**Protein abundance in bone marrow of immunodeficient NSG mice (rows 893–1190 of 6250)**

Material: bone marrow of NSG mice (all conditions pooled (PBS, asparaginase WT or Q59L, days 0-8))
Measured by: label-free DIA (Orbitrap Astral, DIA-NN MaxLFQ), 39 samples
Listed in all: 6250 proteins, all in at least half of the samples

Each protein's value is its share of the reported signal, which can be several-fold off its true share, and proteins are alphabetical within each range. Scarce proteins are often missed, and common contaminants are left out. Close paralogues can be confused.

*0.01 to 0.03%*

Abcf1
Acadvl
Acot2
Acot7
Actl6a
Agl
Ago2
Ahnak
Aifm1
Ak3
Akr1b10
Aldh16a1
Aldh18a1
Aldh6a1
Alox5ap
Ap1g1
Apex1
Apoh
Arf6
Arhgap1
Arhgap45
Arsb
Asah1
Atp5mg
Atp6v1g1
Atp6v1h
Bcap31
Btk
Bub3
C5ar1
Cacybp
Caprin1
Cbr1
Cdc37
Chchd3
Chmp4b
Clic4
Clu
Cmbl
Cmpk2
Cnot1
Comt
Cope
Coro1b
Crat
Crkl
Csde1
Csk
Cst3
Cstb
Ctnnal1
Ctnnbl1
Ctsa
Ctsg
Cttn
Cul3
Cul4a
Cyc1
Cyfip1
Dad1
Dbnl
Dek
Dera
Derl1
Dguok
Diaph1
Dnah5
Dnaja2
Dnajb4
Dnase2
Dpp7
Dync1i2
Eef1a2
Efhd2
Eftud2
Eif2s2
Eif3h
Eif3i
Eif3m
Eif4a2
Eif4g2
Eif4h
Eif5b
Elmo1
Erap1
Erlin2
Esyt1
Etf1
Etfdh
Ethe1
F2
Fbl
Fcer1g
Flnb
Fmnl1
Fn1
Fth1
Fv4
Galk1
Gars1
Get3
Gfus
Gimap4
Glrx
Gmfb
Gmfg
Gmppb
Gnpda1
Gp1bb
Grhpr
Grk2
Gsr
Gstt2
H2-K1
H2-Q10
H2-Q9
H2-T3
Hcfc1
Hck
Hdhd2
Hibadh
Hkdc1
Hm13
Hnrnpdl
Hnrnph2
Hnrnpr
Hsd11b1
Hsd17b11
Hsd17b12
Hsph1
Ide
Idh3b
Idh3g
Ifi47
Ilf3
Impa2
Inpp5d
Itgb1
Ivd
Kdm1a
Kif4
Klc4
Klf5
Kpna3
Krt19
Lgals9
Lig1
Lin7c
Lipa
Lmnb2
Lrrc47
Lsm4
Lzic
Man2b1
Manf
Map1s
Mapk3
Marcks
Mars1
Me2
Memo1
Metap2
Mical1
Mmp8
Msh2
Mta2
Mtatp8
Mydgf
Myh1
Myo18a
Myo1f
Nasp
Ncbp2as2
Ndufa12
Ndufa6
Ndufb5
Ndufs1
Ndufs4
Nucb1
Nudcd2
Nudt5
Numa1
Nup88
Pabpc4
Pafah1b1
Pafah1b2
Papss1
Pcyt1a
Pdlim5
Pfkl
Pgm2
Pip4k2a
Pitpna
Pld4
Pmpcb
Pofut1
Poglut1
Ppa1
Ppp1r7
Ppp3ca
Prim1
Prkag1
Prmt1
Prps2
Psd4
Psma5
Psmb10
Psmb3
Psmc6
Psmd13
Psmd5
Psmd6
Psmg3
Ptgr1
Ptpn11
Puf60
Pura
Pygb
QNG1
Rab18
Rab21
Rab2a
Raly
Rasa3
Rbbp9
Rbm8a
Rexo2
Rfc3
Rfc5
Rif1
Rpa1
Rpl31
Rps6ka1
Rps6ka3
S100a4
Sae1
Sart3
Sbds
Sec14l2
Sec22b
Sec31a
Sec61b
Septin8
Serpina1d
Serpine2
Serpinf2
Serpinh1
Sh3bgrl
Sh3gl1
Siglec1
Slc16a1
Slc25a1
Slc29a1
Slc2a3
Smarcc2
Smarcd2
Snx5
Sod2
Srl
Srp68
Steap3
Stfa2
Stk10
Strap
Stt3a
Stxbp2
Tcea1
Tecr
Tgm2
Thop1
Thrap3
Tmed2
Tmem43
Tmx4
Tnnt3
Tnpo1
Tpd52l2
Tpp2
Trap1
Treml1
Tsc22d4
Twf1
U2af2
Uap1
Ube2c
Ube2m
Ube2o
Uchl5
Vps25
Vps26a
Vps26b
Vwa5a
Vwf
Wdr12
Xpo7
Yars1
Ykt6
Znf207